Homo sapiens Mitogen-activated protein kinase kinase kinase 7 (MAP3K7) [O43318] (entries 1 to 202 of 405)

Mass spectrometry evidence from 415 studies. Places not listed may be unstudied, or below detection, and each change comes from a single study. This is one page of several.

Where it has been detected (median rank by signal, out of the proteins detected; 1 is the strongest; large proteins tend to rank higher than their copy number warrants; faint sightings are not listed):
soleus muscle | rank 390 of 5800 (1 study)
honeycomb cyst airway | rank 790 of 3500 (1 study)
cardiac organoids | rank 1400 of 6600 (1 study)
colon cancer cells | rank 1400 of 6100 (1 study)
MDA-MB-231-LM2 cells | rank 1600 of 5600 (1 study)
platelets | rank 1300 of 3500 (2 studies, 1200 to 1400)
giant cell tumor of bone cells | rank 2000 of 7000 (1 study)
HaCaT cells (Homo sapiens with Human alphaherpesvirus 1) | rank 2000 of 5800 (1 study)
Merkel cell carcinoma xenograft tumor (Homo sapiens with Mus musculus) | rank 2700 of 11000 (1 study)
urothelial cells (Homo sapiens with BK polyomavirus) | rank 2300 of 7500 (1 study)
urothelial cells | rank 2300 of 7500 (1 study)
germinal vesicle oocytes | rank 2100 of 6000 (1 study)
white matter | rank 2200 of 6900 (1 study)
renal proximal tubular epithelial cells (Homo sapiens with BK polyomavirus) | rank 2300 of 7500 (1 study)
renal proximal tubular epithelial cells | rank 2400 of 7500 (1 study)
THP-1 macrophages (Homo sapiens with Vaccinia virus) | rank 2300 of 7200 (1 study)
OVCAR-8 cells | rank 2300 of 6600 (1 study)
KBM-7 cells | rank 2400 of 7500 (1 study)
myotubes | rank 2000 of 4800 (1 study)
bone marrow mesenchymal stem cells | rank 2400 of 7100 (1 study)
CHME3 cells | rank 1800 of 3800 (1 study)
osteoblasts | rank 2500 of 7100 (1 study)
K029A cells | rank 2300 of 6300 (1 study)
CD34+ hematopoietic stem/progenitor cells | rank 2500 of 7000 (1 study)
UT-7 cells | rank 2300 of 5900 (1 study)
SNU-C5 cells (Homo sapiens with Escherichia coli) | rank 2900 of 9100 (1 study)
iPSC-derived retinal pigment epithelium | rank 2600 of 7600 (1 study)
osteosarcoma cells | rank 2500 of 7100 (1 study)
LX-2 cells | rank 2600 of 7300 (2 studies, 1200 to 4000)
HEL92.1.7 cells | rank 2300 of 5800 (1 study)
Ramos cells | rank 2500 of 6800 (1 study)
blood | rank 1800 of 3400 (1 study)
blood platelets | rank 1900 of 3700 (2 studies, 1500 to 2200)
OCI-Ly1 cells | rank 2800 of 7900 (1 study)
SNU-C5 cells | rank 2800 of 8000 (1 study)
KG-1a cells | rank 2500 of 6000 (1 study)
GSC456 glioblastoma stem cells | rank 2700 of 7000 (1 study)
U-937 cells | rank 2600 of 6400 (3 studies, 2500 to 3300)
SNU-423 cells | rank 2600 of 6600 (1 study)
U1 cells (Homo sapiens with Human immunodeficiency virus 1) | rank 2600 of 6400 (1 study)
head and neck squamous cell carcinoma tumor | rank 3200 of 9200 (1 study)
HFFF2 cells | rank 2700 of 6700 (1 study)
NCI-H1568 cells | rank 2800 of 7200 (1 study)
A549 cells (Homo sapiens with Simian adenovirus Y25 with Severe acute respiratory syndrome coronavirus 2) | rank 2700 of 6400 (1 study)
EOL-1 cells | rank 2600 of 5900 (1 study)
MD55A3 cells | rank 3000 of 7700 (1 study)
SK-BR-3 cells | rank 2600 of 5700 (2 studies, 1900 to 3200)
SET-2 cells | rank 2600 of 5900 (1 study)
stem cell-derived cerebral organoids | rank 2600 of 5600 (1 study)
MM6 cells | rank 2600 of 5900 (1 study)
mesangial cells | rank 2900 of 6800 (1 study)
prefrontal cortex | rank 3200 of 8500 (1 study)
Mono-Mac-6 cells | rank 2700 of 6000 (1 study)
HFFF-TERT fibroblasts (Homo sapiens with human cytomegalovirus) | rank 3000 of 7300 (1 study)
RC-K8 cells | rank 3100 of 7800 (1 study)
PL-21 cells | rank 2700 of 5700 (1 study)
embryoid bodies | rank 3000 of 7200 (1 study)
HK-2 cells (Homo sapiens with Severe acute respiratory syndrome coronavirus 2) | rank 2400 of 4300 (1 study)
skin-derived mast cells | rank 2300 of 4100 (1 study)
K562 cells | rank 3000 of 6900 (15 studies, middle half 2800 to 3600)
DAOY cells | rank 2800 of 5900 (2 studies)
cerebral organoids | rank 3100 of 7200 (4 studies, 1400 to 4100)
HFFF2 cells (Homo sapiens with Human betaherpesvirus 5) | rank 3000 of 6800 (1 study)
OCI cells | rank 2000 of 2900 (1 study)
NALM-6 cells | rank 3300 of 8100 (1 study)
retinal pigment epithelium | rank 3100 of 7100 (1 study)
iPSC-derived neural cells | rank 3400 of 8300 (1 study)
iPSC-derived astrocytes (Homo sapiens with JC polyomavirus) | rank 3300 of 7600 (1 study)
lymphoma cell lines | rank 3600 of 9100 (1 study)
cholangiocytes | rank 3200 of 7500 (1 study)
mature monocyte-derived dendritic cells | rank 2300 of 3800 (1 study)
SKM-1 cells | rank 2900 of 6000 (1 study)
A673 cells | rank 3000 of 6300 (1 study)
BT-549 cells | rank 3300 of 7500 (1 study)
glioblastoma cells | rank 3500 of 8700 (2 studies, 2700 to 4400)
HMC3 cells | rank 3400 of 8200 (1 study)
293T cells (Homo sapiens with Severe acute respiratory syndrome coronavirus 2) | rank 3300 of 7600 (1 study)
293T cells | rank 3300 of 7600 (1 study)
Huh7 cells (Homo sapiens with MERS coronavirus) | rank 3200 of 6900 (1 study)
KG-1 cells | rank 3000 of 6000 (1 study)
luminal progenitor cells | rank 2900 of 5800 (1 study)
1321N1 cells | rank 4000 of 11000 (1 study)
peripheral blood mononuclear cells | rank 3100 of 6500 (2 studies, 2500 to 3700)
MRC-5 cells (Homo sapiens with Simian adenovirus Y25 with Severe acute respiratory syndrome coronavirus 2) | rank 3000 of 5900 (1 study)
Panc 10.05 cells | rank 2900 of 5500 (1 study)
ARPE-19 cells | rank 3500 of 8300 (1 study)
mature monocyte-derived dendritic cells (Homo sapiens with human herpesvirus 1) | rank 2400 of 3800 (1 study)
peripheral blood AML blasts | rank 2900 of 5500 (1 study)
VCaP cells | rank 3300 of 7100 (1 study)
PLB-985 cells | rank 3000 of 5900 (1 study)
induced pluripotent stem cells | rank 3500 of 7800 (11 studies, middle half 2800 to 3900)
hTERT RPE-1 cells | rank 3500 of 7800 (2 studies, 2400 to 4500)
embryonic stem cells | rank 3500 of 8100 (4 studies, 1500 to 4100)
skin tumor | rank 3200 of 6500 (1 study)
MRC-5 cells | rank 3000 of 5900 (1 study)
SD-1 cells | rank 3000 of 5700 (1 study)
SUM159PT cells | rank 3200 of 6400 (3 studies, 1500 to 3400)
SK-MEL-2 cells | rank 3600 of 8000 (1 study)
Ishikawa cells | rank 3300 of 6800 (1 study)
SaOS-2 cells | rank 3400 of 7000 (1 study)
limbal epithelial stem cells | rank 2600 of 4100 (1 study)
HAP1 cells | rank 3500 of 7600 (5 studies, 2800 to 4600)
SK-MEL-28 cells | rank 4200 of 11000 (1 study)
A549-hACE2 cells | rank 3300 of 6700 (1 study)
BT-474 cells | rank 3600 of 7700 (2 studies, 1800 to 5300)
mesenchymal stem cells | rank 3400 of 7200 (2 studies, 2200 to 4600)
JJN-3 cells | rank 3700 of 8400 (1 study)
SCC13 cells | rank 2700 of 4400 (1 study)
SW1990 cells | rank 3400 of 7000 (1 study)
A549-hACE2 cells (Homo sapiens with Severe acute respiratory syndrome coronavirus 2) | rank 3300 of 6700 (1 study)
CA1 region of hippocampus | rank 3000 of 5300 (1 study)
NB4 cells | rank 3200 of 6000 (1 study)
kidney tubular epithelial cells | rank 3900 of 9200 (1 study)
HMy2.C1R cells | rank 3600 of 7700 (1 study)
glioma stem cells | rank 3800 of 8500 (2 studies, 3100 to 4500)
placenta barrier model | rank 3500 of 7000 (1 study)
T cells | rank 3000 of 5400 (1 study)
coronary artery smooth muscle cells | rank 2600 of 4000 (1 study)
nasal mucosa | rank 2600 of 4000 (1 study)
HEK293 cells | rank 3500 of 7100 (26 studies, middle half 2900 to 4000)
mature monocyte-derived dendritic cells (Homo sapiens with human herpesvirus 2) | rank 2600 of 3800 (1 study)
TIG-3 cells | rank 3400 of 6700 (1 study)
HEK293A cells | rank 2800 of 4400 (1 study)
Kasumi-1 cells | rank 3000 of 5000 (2 studies, 2700 to 3200)
BT-20 cells | rank 3800 of 8100 (1 study)
HEK293T cells | rank 3500 of 7100 (21 studies, middle half 3100 to 4100)
MCF7 cells | rank 3700 of 7900 (6 studies, 3400 to 4300)
KM12 cells | rank 2700 of 4300 (1 study)
fibroblasts (Homo sapiens with Murine respirovirus) | rank 3600 of 7300 (1 study)
HL-60 cells | rank 3200 of 5700 (3 studies, 2800 to 3600)
Huh7 cells (Homo sapiens with Severe acute respiratory syndrome coronavirus 2) | rank 3700 of 7600 (1 study)
HT-1080 cells | rank 3900 of 8500 (2 studies, 3600 to 4100)
OCI-AML2 cells | rank 3300 of 6100 (1 study)
U-87 MG cells | rank 3700 of 7900 (2 studies, 3500 to 4000)
monocyte-derived mature dendritic cells | rank 2600 of 3900 (1 study)
monocyte-derived mature dendritic cells (Homo sapiens with Human alphaherpesvirus 1) | rank 2700 of 3900 (1 study)
HEK293T cells (Homo sapiens with Severe acute respiratory syndrome coronavirus 2) | rank 3100 of 5200 (1 study)
MAST109 cells | rank 4000 of 8700 (1 study)
SKOV3-IP1 cells | rank 3400 of 6300 (1 study)
Hs 578T cells | rank 3200 of 5500 (1 study)
A-498 cells | rank 3700 of 7400 (1 study)
HT-29 cells | rank 4100 of 9100 (3 studies, 3100 to 5200)
iPSC-derived astrocytes | rank 3600 of 6800 (4 studies, 3000 to 4300)
THP-1 macrophages | rank 3200 of 5500 (5 studies, 2100 to 3700)
Flp-In 293 cells | rank 3800 of 7700 (1 study)
HFFF-TERT fibroblasts (Homo sapiens with Human betaherpesvirus 5) | rank 3600 of 7000 (2 studies, 3100 to 4200)
fibroblasts | rank 3700 of 7300 (3 studies, 3600 to 4500)
ML-2 cells | rank 3300 of 5800 (1 study)
NCI-H2030 cells | rank 3500 of 6500 (2 studies, 2400 to 4700)
ME-1 cells | rank 3300 of 5800 (1 study)
RKO cells | rank 3700 of 7100 (4 studies, 3300 to 4600)
RS4;11 cells | rank 3400 of 5800 (1 study)
A549-ACE2 cells | rank 3500 of 6300 (1 study)
iPSC-derived cardiomyocytes | rank 4100 of 8800 (2 studies, 3000 to 5200)
pancreatic cancer cells | rank 3700 of 7000 (2 studies)
HaCaT cells | rank 4000 of 8400 (3 studies, 2200 to 5500)
fibroblasts (Homo sapiens with human cytomegalovirus) | rank 3600 of 6600 (1 study)
THP-1 cells | rank 3500 of 6100 (5 studies, 2300 to 4200)
Mast97 cells | rank 4100 of 8700 (1 study)
H9 embryonic stem cells | rank 3000 of 4600 (1 study)
NCI-H1975 cells | rank 4000 of 7900 (1 study)
dermal microvascular endothelial cells | rank 3600 of 6700 (2 studies, 3500 to 3800)
MCF7 and T47D cells | rank 3800 of 7400 (1 study)
DKFZ-BT40 cells | rank 3400 of 5600 (1 study)
induced neurons | rank 3900 of 7600 (3 studies, 3500 to 4200)
iPSC-derived dopaminergic neurons | rank 4200 of 8800 (1 study)
sperm | rank 3700 of 6800 (2 studies, 3000 to 4400)
PNT1A cells | rank 3300 of 5300 (1 study)
QBI-293 cells | rank 3700 of 7000 (1 study)
Huh7 cells (Homo sapiens with SARS coronavirus) | rank 3600 of 6500 (1 study)
LS180 cells | rank 4700 of 11000 (1 study)
NCI-H929 cells | rank 4200 of 8500 (1 study)
OCI-AML3 cells | rank 3500 of 6000 (1 study)
2-cell embryo | rank 3500 of 6100 (1 study)
iPSC-derived neurons | rank 3900 of 7500 (4 studies, 3500 to 4500)
BLM cells | rank 4000 of 7700 (1 study)
MEG-01 cells | rank 3900 of 7400 (1 study)
LPS141 cells | rank 4100 of 8200 (1 study)
A549-ACE2 cells (Homo sapiens with Severe acute respiratory syndrome coronavirus 2) | rank 3400 of 5700 (2 studies, 3300 to 3600)
SIG-M5 cells | rank 3500 of 5800 (1 study)
Calu-3 cells (Homo sapiens with Severe acute respiratory syndrome coronavirus 2) | rank 3900 of 7400 (2 studies, 3600 to 4200)
hESC-derived organoids | rank 3800 of 7200 (1 study)
Huh7 cells | rank 4000 of 7900 (6 studies, 3400 to 5100)
iPSC-derived microglia | rank 3700 of 6700 (2 studies, 2800 to 4700)
Hep3B2.1-7 cells | rank 3700 of 6600 (1 study)
MM.1S cells | rank 3800 of 7100 (2 studies, 3500 to 4100)
OCI-AML5 cells | rank 3500 of 5900 (1 study)
PEO1 cells | rank 3600 of 6300 (1 study)
cancer cell lines | rank 3800 of 6900 (2 studies, 3700 to 3900)
pericytes | rank 3700 of 6500 (1 study)
blood neutrophils | rank 3200 of 5000 (1 study)
skin organoid epidermis | rank 3800 of 7100 (1 study)
GAMG cells | rank 3900 of 7400 (1 study)
MOLT-4 cells | rank 3300 of 5000 (1 study)
neural stem cells | rank 4200 of 8400 (2 studies, 4000 to 4400)
HCT116 cells | rank 3900 of 7300 (12 studies, middle half 3800 to 4500)
A431 cells | rank 4100 of 8000 (2 studies, 3800 to 4500)
Caco-2 cells | rank 4000 of 7400 (1 study)
hippocampus | rank 3400 of 5300 (1 study)
A375 cells | rank 3700 of 6200 (7 studies, 2600 to 5000)
TEX cells | rank 3800 of 6800 (1 study)
pericytes (Homo sapiens with Human immunodeficiency virus 1 with Severe acute respiratory syndrome coronavirus 2) | rank 3800 of 6500 (1 study)